Danio rerio lemd1 – LEM domain-containing protein 1

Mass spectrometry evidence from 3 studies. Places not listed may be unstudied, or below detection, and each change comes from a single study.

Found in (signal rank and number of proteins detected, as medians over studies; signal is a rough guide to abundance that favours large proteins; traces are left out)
  larval trunk: #1100 of 5700 (1 study)
  sperm: #1100 of 4700 (1 study)
  larva: #2100 of 6000 (1 study)